GNB4, G protein subunit beta 4 in Canis lupus

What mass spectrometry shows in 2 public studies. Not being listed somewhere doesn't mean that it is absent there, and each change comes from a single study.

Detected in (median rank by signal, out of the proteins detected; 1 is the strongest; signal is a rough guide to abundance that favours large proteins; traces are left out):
  endothelial colony-forming cells	#540 of 7200 (1 study)

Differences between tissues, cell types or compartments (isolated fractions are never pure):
  pooled cerebrospinal fluid from dogs | SEC fraction 3 (EV-enriched) vs intact CSF | quantified only in SEC fraction 3 (n=3)
  pooled cerebrospinal fluid from dogs | SEC fraction 3 vs SEC fraction 4 | 4.5x higher (n=3)
  pooled cerebrospinal fluid from dogs | SEC fraction 3 vs SEC fraction 5 | 70x higher (n=3)